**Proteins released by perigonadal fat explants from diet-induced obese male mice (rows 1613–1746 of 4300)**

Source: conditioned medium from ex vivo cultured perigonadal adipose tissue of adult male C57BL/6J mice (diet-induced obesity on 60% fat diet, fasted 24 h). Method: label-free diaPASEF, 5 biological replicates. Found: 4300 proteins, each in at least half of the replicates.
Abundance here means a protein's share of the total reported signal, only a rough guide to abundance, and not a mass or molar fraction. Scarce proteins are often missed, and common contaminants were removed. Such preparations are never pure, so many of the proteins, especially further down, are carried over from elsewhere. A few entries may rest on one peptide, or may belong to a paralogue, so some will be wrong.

{"gene name": "Fbn1", "protein id": "Q61554", "description": "Fibrillin-1", "share (ppm)": 72, "known location": "secreted and extracellular space"}
{"gene name": "Acadvl", "protein id": "P50544", "description": "Very long-chain specific acyl-CoA dehydrogenase, mitochondrial", "share (ppm)": 72, "known location": "mitochondrion"}
{"gene name": "Zpr1", "protein id": "Q62384", "description": "Zinc finger protein ZPR1", "share (ppm)": 72, "known location": "nucleus and cytoplasm"}
{"gene name": "Rnase4", "protein id": "Q9JJH1", "description": "Ribonuclease 4", "share (ppm)": 72, "known location": "secreted"}
{"gene name": "Akr1b8", "protein id": "P45377", "description": "Aldose reductase-related protein 2", "share (ppm)": 72, "known location": "cytoplasm"}
{"gene name": "Rpl17", "protein id": "Q9CPR4", "description": "Large ribosomal subunit protein uL22", "share (ppm)": 72, "known location": "cytoplasm"}
{"gene name": "Eef1e1", "protein id": "Q9D1M4", "description": "Eukaryotic translation elongation factor 1 epsilon-1", "share (ppm)": 72, "known location": "cytoplasm and nucleus"}
{"gene name": "Aamdc", "protein id": "Q8R0P4", "description": "Mth938 domain-containing protein", "share (ppm)": 72, "known location": "cytoplasm"}
{"gene name": "Dtd1", "protein id": "Q9DD18", "description": "D-aminoacyl-tRNA deacylase 1", "share (ppm)": 71, "known location": "nucleus and cytoplasm"}
{"gene name": "Sgcd", "protein id": "P82347", "description": "Delta-sarcoglycan", "share (ppm)": 71, "known location": "cell membrane and sarcolemma"}
{"gene name": "Rtcb", "protein id": "Q99LF4", "description": "RNA-splicing ligase RtcB homolog", "share (ppm)": 71, "known location": "nucleus and cytoplasm"}
{"gene name": "Retreg3", "protein id": "Q9CQV4", "description": "Reticulophagy regulator 3", "share (ppm)": 71, "known location": "endoplasmic reticulum"}
{"gene name": "Sub1", "protein id": "P11031", "description": "Activated RNA polymerase II transcriptional coactivator p15", "share (ppm)": 71, "known location": "nucleus"}
{"gene name": "Bola2", "protein id": "Q8BGS2", "description": "BolA-like protein 2", "share (ppm)": 71, "known location": "cytoplasm and nucleus"}
{"gene name": "Clybl", "protein id": "Q8R4N0", "description": "Citramalyl-CoA lyase, mitochondrial", "share (ppm)": 71, "known location": "mitochondrion"}
{"gene name": "Flad1", "protein id": "Q8R123", "description": "FAD synthase", "share (ppm)": 71, "known location": "cytoplasm"}
{"gene name": "Chkb", "protein id": "O55229", "description": "Choline/ethanolamine kinase", "share (ppm)": 71, "known location": ""}
{"gene name": "Rabl6", "protein id": "Q5U3K5", "description": "Rab-like protein 6", "share (ppm)": 71, "known location": "nucleus and cytoplasm"}
{"gene name": "Rps27", "protein id": "Q6ZWU9", "description": "Small ribosomal subunit protein eS27", "share (ppm)": 71, "known location": "cytoplasm and nucleus"}
{"gene name": "Col6a5", "protein id": "A6H584", "description": "Collagen alpha-5(VI) chain", "share (ppm)": 71, "known location": "secreted and extracellular space"}
{"gene name": "Serpina7", "protein id": "P61939", "description": "Thyroxine-binding globulin", "share (ppm)": 70, "known location": "secreted"}
{"gene name": "Gstt1", "protein id": "Q64471", "description": "Glutathione S-transferase theta-1", "share (ppm)": 70, "known location": "cytoplasm and nucleus"}
{"gene name": "Huwe1", "protein id": "Q7TMY8", "description": "E3 ubiquitin-protein ligase HUWE1", "share (ppm)": 70, "known location": "cytoplasm and nucleus"}
{"gene name": "Ppa2", "protein id": "Q91VM9", "description": "Inorganic pyrophosphatase 2, mitochondrial", "share (ppm)": 70, "known location": "mitochondrion"}
{"gene name": "Actl6a", "protein id": "Q9Z2N8", "description": "Actin-like protein 6A", "share (ppm)": 70, "known location": "nucleus"}
{"gene name": "Rpl9", "protein id": "P51410", "description": "Large ribosomal subunit protein uL6", "share (ppm)": 70, "known location": "cytoplasm"}
{"gene name": "Tpm1", "protein id": "P58771", "description": "Tropomyosin alpha-1 chain", "share (ppm)": 70, "known location": "cytoplasm and cytoskeleton"}
{"gene name": "Diablo", "protein id": "Q9JIQ3", "description": "Diablo IAP-binding mitochondrial protein", "share (ppm)": 70, "known location": "mitochondrion and cytoplasm"}
{"gene name": "Mvk", "protein id": "Q9R008", "description": "Mevalonate kinase", "share (ppm)": 70, "known location": "cytoplasm and peroxisome"}
{"gene name": "Clip1", "protein id": "Q922J3", "description": "CAP-Gly domain-containing linker protein 1", "share (ppm)": 70, "known location": "cytoplasm and cytoskeleton"}
{"gene name": "Aip", "protein id": "O08915", "description": "AH receptor-interacting protein", "share (ppm)": 70, "known location": "cytoplasm"}
{"gene name": "Ndufaf2", "protein id": "Q59J78", "description": "NADH dehydrogenase [ubiquinone] 1 alpha subcomplex assembly factor 2", "share (ppm)": 69, "known location": "mitochondrion"}
{"gene name": "Cdc37", "protein id": "Q61081", "description": "Hsp90 co-chaperone Cdc37", "share (ppm)": 69, "known location": "cytoplasm"}
{"gene name": "Serpina3c", "protein id": "P29621", "description": "Serine protease inhibitor A3C", "share (ppm)": 69, "known location": "secreted"}
{"gene name": "Igfbp3", "protein id": "P47878", "description": "Insulin-like growth factor-binding protein 3", "share (ppm)": 69, "known location": "secreted"}
{"gene name": "Hmgn5", "protein id": "Q9JL35", "description": "High mobility group nucleosome-binding domain-containing protein 5", "share (ppm)": 69, "known location": "nucleus"}
{"gene name": "Ca13", "protein id": "Q9D6N1", "description": "Carbonic anhydrase 13", "share (ppm)": 69, "known location": ""}
{"gene name": "Amy2a5", "protein id": "P00688", "description": "Pancreatic alpha-amylase 2a5", "share (ppm)": 69, "known location": "secreted and extracellular space"}
{"gene name": "Hmox2", "protein id": "O70252", "description": "Heme oxygenase 2", "share (ppm)": 69, "known location": "microsome membrane and endoplasmic reticulum"}
{"gene name": "Niban1", "protein id": "Q3UW53", "description": "Protein Niban 1", "share (ppm)": 69, "known location": "cytoplasm and membrane"}
{"gene name": "Eif3k", "protein id": "Q9DBZ5", "description": "Eukaryotic translation initiation factor 3 subunit K", "share (ppm)": 69, "known location": "nucleus and cytoplasm"}
{"gene name": "Setd3", "protein id": "Q91WC0", "description": "Actin-histidine N-methyltransferase", "share (ppm)": 69, "known location": "cytoplasm and nucleus"}
{"gene name": "Rangap1", "protein id": "P46061", "description": "Ran GTPase-activating protein 1", "share (ppm)": 69, "known location": "cytoplasm and nucleus"}
{"gene name": "Serpina10", "protein id": "Q8R121", "description": "Protein Z-dependent protease inhibitor", "share (ppm)": 68, "known location": "secreted"}
{"gene name": "H2ac21", "protein id": "Q64522", "description": "Histone H2A type 2-B", "share (ppm)": 68, "known location": "nucleus and chromosome"}
{"gene name": "Abraxas2", "protein id": "Q3TCJ1", "description": "BRISC complex subunit Abraxas 2", "share (ppm)": 68, "known location": "cytoplasm and nucleus"}
{"gene name": "Sec23b", "protein id": "Q9D662", "description": "Protein transport protein Sec23B", "share (ppm)": 68, "known location": "cytoplasmic vesicle and copii-coated vesicle membrane"}
{"gene name": "Dpep1", "protein id": "P31428", "description": "Dipeptidase 1", "share (ppm)": 68, "known location": "apical cell membrane and cell projection"}
{"gene name": "Bag5", "protein id": "Q8CI32", "description": "BAG family molecular chaperone regulator 5", "share (ppm)": 68, "known location": ""}
{"gene name": "Vldlr", "protein id": "P98156", "description": "Very low-density lipoprotein receptor", "share (ppm)": 68, "known location": "membrane and clathrin-coated pit"}
{"gene name": "Cxcl3", "protein id": "Q6W5C0", "description": "C-X-C motif chemokine 3", "share (ppm)": 68, "known location": "secreted"}
{"gene name": "Naaa", "protein id": "Q9D7V9", "description": "N-acylethanolamine-hydrolyzing acid amidase", "share (ppm)": 68, "known location": "lysosome and membrane"}
{"gene name": "Pcyt2", "protein id": "Q922E4", "description": "Ethanolamine-phosphate cytidylyltransferase", "share (ppm)": 68, "known location": ""}
{"gene name": "Hmbs", "protein id": "P22907", "description": "Porphobilinogen deaminase", "share (ppm)": 68, "known location": "cytoplasm and cytosol"}
{"gene name": "Atp5f1a", "protein id": "Q03265", "description": "ATP synthase F(1) complex subunit alpha, mitochondrial", "share (ppm)": 68, "known location": "mitochondrion and cell membrane"}
{"gene name": "Dera", "protein id": "Q91YP3", "description": "Deoxyribose-phosphate aldolase", "share (ppm)": 68, "known location": "cytoplasm and cytoplasmic granule"}
{"gene name": "Plcb3", "protein id": "P51432", "description": "1-phosphatidylinositol 4,5-bisphosphate phosphodiesterase beta-3", "share (ppm)": 68, "known location": "cytoplasm and membrane"}
{"gene name": "Nckap1", "protein id": "P28660", "description": "Nck-associated protein 1", "share (ppm)": 68, "known location": "cell membrane and cell projection"}
{"gene name": "Rpl23", "protein id": "P62830", "description": "Large ribosomal subunit protein uL14", "share (ppm)": 68, "known location": "cytoplasm"}
{"gene name": "Shtn1", "protein id": "Q8K2Q9", "description": "Shootin-1", "share (ppm)": 67, "known location": "perikaryon and cell projection"}
{"gene name": "Ganab", "protein id": "Q8BHN3", "description": "Neutral alpha-glucosidase AB", "share (ppm)": 67, "known location": "endoplasmic reticulum and Golgi"}
{"gene name": "Emd", "protein id": "O08579", "description": "Emerin", "share (ppm)": 67, "known location": "nucleus"}
{"gene name": "Ppp1r2", "protein id": "Q9DCL8", "description": "Protein phosphatase inhibitor 2", "share (ppm)": 67, "known location": ""}
{"gene name": "Dnajb11", "protein id": "Q99KV1", "description": "DnaJ homolog subfamily B member 11", "share (ppm)": 67, "known location": "endoplasmic reticulum"}
{"gene name": "Add3", "protein id": "Q9QYB5", "description": "Gamma-adducin", "share (ppm)": 67, "known location": "cytoplasm and cytoskeleton"}
{"gene name": "Pfn2", "protein id": "Q9JJV2", "description": "Profilin-2", "share (ppm)": 67, "known location": "cytoplasm and cytoskeleton"}
{"gene name": "Cab39l", "protein id": "Q9DB16", "description": "Calcium-binding protein 39-like", "share (ppm)": 67, "known location": ""}
{"gene name": "Apobr", "protein id": "Q8VBT6", "description": "Apolipoprotein B receptor", "share (ppm)": 67, "known location": "cell membrane"}
{"gene name": "Gak", "protein id": "Q99KY4", "description": "Cyclin-G-associated kinase", "share (ppm)": 67, "known location": "cytoplasm and perinuclear region"}
{"gene name": "Ddx1", "protein id": "Q91VR5", "description": "ATP-dependent RNA helicase DDX1", "share (ppm)": 67, "known location": "nucleus and cytoplasm"}
{"gene name": "Ghr", "protein id": "P16882", "description": "Growth hormone receptor", "share (ppm)": 67, "known location": "cell membrane and secreted"}
{"gene name": "Rwdd1", "protein id": "Q9CQK7", "description": "RWD domain-containing protein 1", "share (ppm)": 67, "known location": ""}
{"gene name": "Enpp2", "protein id": "Q9R1E6", "description": "Autotaxin", "share (ppm)": 67, "known location": "secreted"}
{"gene name": "Ptprm", "protein id": "P28828", "description": "Receptor-type tyrosine-protein phosphatase mu", "share (ppm)": 67, "known location": "cell membrane"}
{"gene name": "Washc5", "protein id": "Q8C2E7", "description": "WASH complex subunit 5", "share (ppm)": 67, "known location": "cytoplasm and cytosol"}
{"gene name": "Map1s", "protein id": "Q8C052", "description": "Microtubule-associated protein 1S", "share (ppm)": 67, "known location": "nucleus and cytoplasm"}
{"gene name": "Trappc6b", "protein id": "Q9D289", "description": "Trafficking protein particle complex subunit 6B", "share (ppm)": 67, "known location": "Golgi and endoplasmic reticulum"}
{"gene name": "Relch", "protein id": "Q148V7", "description": "RAB11-binding protein RELCH", "share (ppm)": 67, "known location": "recycling endosome and Golgi"}
{"gene name": "Cox6b1", "protein id": "P56391", "description": "Cytochrome c oxidase subunit 6B1", "share (ppm)": 66, "known location": "mitochondrion"}
{"gene name": "Lss", "protein id": "Q8BLN5", "description": "Lanosterol synthase", "share (ppm)": 66, "known location": "endoplasmic reticulum"}
{"gene name": "Rpl36", "protein id": "P47964", "description": "Large ribosomal subunit protein eL36", "share (ppm)": 66, "known location": "cytoplasm and cytosol"}
{"gene name": "Hadhb", "protein id": "Q99JY0", "description": "Trifunctional enzyme subunit beta, mitochondrial", "share (ppm)": 66, "known location": "mitochondrion and endoplasmic reticulum"}
{"gene name": "Rpl27", "protein id": "P61358", "description": "Large ribosomal subunit protein eL27", "share (ppm)": 66, "known location": "cytoplasm and cytosol"}
{"gene name": "Fer", "protein id": "P70451", "description": "Tyrosine-protein kinase Fer", "share (ppm)": 66, "known location": "cytoplasm and cytoskeleton"}
{"gene name": "Commd6", "protein id": "Q3V4B5", "description": "COMM domain-containing protein 6", "share (ppm)": 66, "known location": "nucleus and cytoplasm"}
{"gene name": "Epb41l1", "protein id": "Q9Z2H5", "description": "Band 4.1-like protein 1", "share (ppm)": 66, "known location": "cytoplasm and cytoskeleton"}
{"gene name": "Sardh", "protein id": "Q99LB7", "description": "Sarcosine dehydrogenase, mitochondrial", "share (ppm)": 66, "known location": "mitochondrion"}
{"gene name": "As3mt", "protein id": "Q91WU5", "description": "Arsenite methyltransferase", "share (ppm)": 66, "known location": "cytoplasm and cytosol"}
{"gene name": "Snx7", "protein id": "Q9CY18", "description": "Sorting nexin-7", "share (ppm)": 66, "known location": "early endosome membrane"}
{"gene name": "Hnrnpul2", "protein id": "Q00PI9", "description": "Heterogeneous nuclear ribonucleoprotein U-like protein 2", "share (ppm)": 66, "known location": "nucleus"}
{"gene name": "Pdlim1", "protein id": "O70400", "description": "PDZ and LIM domain protein 1", "share (ppm)": 66, "known location": "cytoplasm and cytoskeleton"}
{"gene name": "Macf1", "protein id": "Q9QXZ0", "description": "Microtubule-actin cross-linking factor 1, isoforms 1/2/3/4", "share (ppm)": 66, "known location": "cytoplasm and cytoskeleton"}
{"gene name": "Gimap4", "protein id": "Q99JY3", "description": "GTPase IMAP family member 4", "share (ppm)": 66, "known location": "cytoplasm and cytosol"}
{"gene name": "Usp9x", "protein id": "P70398", "description": "Ubiquitin carboxyl-terminal hydrolase 9X", "share (ppm)": 66, "known location": "cytoplasm and cytosol"}
{"gene name": "Vps35l", "protein id": "Q8BWQ6", "description": "VPS35 endosomal protein-sorting factor-like", "share (ppm)": 66, "known location": "membrane and endosome"}
{"gene name": "Anp32b", "protein id": "Q9EST5", "description": "Acidic leucine-rich nuclear phosphoprotein 32 family member B", "share (ppm)": 66, "known location": "nucleus"}
{"gene name": "Gmppa", "protein id": "Q922H4", "description": "Mannose-1-phosphate guanylyltransferase regulatory subunit alpha", "share (ppm)": 66, "known location": "cytoplasm"}
{"gene name": "Tacc1", "protein id": "Q6Y685", "description": "Transforming acidic coiled-coil-containing protein 1", "share (ppm)": 65, "known location": "cytoplasm and nucleus"}
{"gene name": "Ubr4", "protein id": "A2AN08", "description": "E3 ubiquitin-protein ligase UBR4", "share (ppm)": 65, "known location": "cytoplasm and cytoskeleton"}
{"gene name": "Hypk", "protein id": "Q9CR41", "description": "Huntingtin-interacting protein K", "share (ppm)": 65, "known location": "nucleus and cytoplasm"}
{"gene name": "Washc4", "protein id": "Q3UMB9", "description": "WASH complex subunit 4", "share (ppm)": 65, "known location": "early endosome"}
{"gene name": "Tjp1", "protein id": "P39447", "description": "Tight junction protein 1", "share (ppm)": 65, "known location": "cell membrane and cell junction"}
{"gene name": "Kif5b", "protein id": "Q61768", "description": "Kinesin-1 heavy chain", "share (ppm)": 65, "known location": "cytoplasm and cytoskeleton"}
{"gene name": "Man2c1", "protein id": "Q91W89", "description": "Alpha-mannosidase 2C1", "share (ppm)": 65, "known location": "cytoplasm"}
{"gene name": "Cert1", "protein id": "Q9EQG9", "description": "Ceramide transfer protein", "share (ppm)": 65, "known location": "cytoplasm and Golgi"}
{"gene name": "Apoo", "protein id": "Q9DCZ4", "description": "MICOS complex subunit Mic26", "share (ppm)": 65, "known location": "mitochondrion and endoplasmic reticulum"}
{"gene name": "Sumo2", "protein id": "P61957", "description": "Small ubiquitin-related modifier 2", "share (ppm)": 65, "known location": "nucleus and pml body"}
{"gene name": "Tubb6", "protein id": "Q922F4", "description": "Tubulin beta-6 chain", "share (ppm)": 65, "known location": "cytoplasm and cytoskeleton"}
{"gene name": "Stat3", "protein id": "P42227", "description": "Signal transducer and activator of transcription 3", "share (ppm)": 65, "known location": "cytoplasm and nucleus"}
{"gene name": "Eea1", "protein id": "Q8BL66", "description": "Early endosome antigen 1", "share (ppm)": 65, "known location": "cytoplasm and early endosome membrane"}
{"gene name": "Opa1", "protein id": "P58281", "description": "Dynamin-like GTPase OPA1, mitochondrial", "share (ppm)": 65, "known location": "mitochondrion"}
{"gene name": "Mmrn2", "protein id": "A6H6E2", "description": "Multimerin-2", "share (ppm)": 64, "known location": "secreted and extracellular space"}
{"gene name": "Aprt", "protein id": "P08030", "description": "Adenine phosphoribosyltransferase", "share (ppm)": 64, "known location": "cytoplasm"}
{"gene name": "Sepsecs", "protein id": "Q6P6M7", "description": "O-phosphoseryl-tRNA(Sec) selenium transferase", "share (ppm)": 64, "known location": "cytoplasm"}
{"gene name": "Rab21", "protein id": "P35282", "description": "Ras-related protein Rab-21", "share (ppm)": 64, "known location": "endoplasmic reticulum and Golgi"}
{"gene name": "Spon1", "protein id": "Q8VCC9", "description": "Spondin-1", "share (ppm)": 64, "known location": "secreted and extracellular space"}
{"gene name": "Eml2", "protein id": "Q7TNG5", "description": "Echinoderm microtubule-associated protein-like 2", "share (ppm)": 64, "known location": "cytoplasm and cytoskeleton"}
{"gene name": "Thrap3", "protein id": "Q569Z6", "description": "Thyroid hormone receptor-associated protein 3", "share (ppm)": 64, "known location": "nucleus and nucleoplasm"}
{"gene name": "Saa4", "protein id": "P31532", "description": "Serum amyloid A-4 protein", "share (ppm)": 64, "known location": "secreted"}
{"gene name": "Ube2z", "protein id": "Q3UE37", "description": "Ubiquitin-conjugating enzyme E2 Z", "share (ppm)": 64, "known location": "cytoplasm and nucleus"}
{"gene name": "Lpin1", "protein id": "Q91ZP3", "description": "Phosphatidate phosphatase LPIN1", "share (ppm)": 64, "known location": "mitochondrion and cytoplasm"}
{"gene name": "Ccl9", "protein id": "P51670", "description": "C-C motif chemokine 9", "share (ppm)": 64, "known location": "secreted"}
{"gene name": "Txndc12", "protein id": "Q9CQU0", "description": "Thioredoxin domain-containing protein 12", "share (ppm)": 64, "known location": "endoplasmic reticulum"}
{"gene name": "Upf1", "protein id": "Q9EPU0", "description": "Regulator of nonsense transcripts 1", "share (ppm)": 64, "known location": "cytoplasm and p-body"}
{"gene name": "Nadk", "protein id": "P58058", "description": "NAD kinase", "share (ppm)": 64, "known location": ""}
{"gene name": "Glb1", "protein id": "P23780", "description": "Beta-galactosidase", "share (ppm)": 63, "known location": "lysosome"}
{"gene name": "Pafah2", "protein id": "Q8VDG7", "description": "Platelet-activating factor acetylhydrolase 2, cytoplasmic", "share (ppm)": 63, "known location": "cytoplasm and membrane"}
{"gene name": "Naga", "protein id": "Q9QWR8", "description": "Alpha-N-acetylgalactosaminidase", "share (ppm)": 63, "known location": "lysosome"}
{"gene name": "Negr1", "protein id": "Q80Z24", "description": "Neuronal growth regulator 1", "share (ppm)": 63, "known location": "cell membrane"}
{"gene name": "Clip2", "protein id": "Q9Z0H8", "description": "CAP-Gly domain-containing linker protein 2", "share (ppm)": 63, "known location": "cytoplasm and cytoskeleton"}
{"gene name": "Ccdc25", "protein id": "Q78PG9", "description": "Coiled-coil domain-containing protein 25", "share (ppm)": 63, "known location": "cell membrane and endomembrane system"}
{"gene name": "Ankrd13a", "protein id": "Q80UP5", "description": "Ankyrin repeat domain-containing protein 13A", "share (ppm)": 63, "known location": "cell membrane and late endosome"}
{"gene name": "Map3k20", "protein id": "Q9ESL4", "description": "Mitogen-activated protein kinase kinase kinase 20", "share (ppm)": 63, "known location": "cytoplasm and nucleus"}
{"gene name": "Gys1", "protein id": "Q9Z1E4", "description": "Glycogen [starch] synthase, muscle", "share (ppm)": 63, "known location": ""}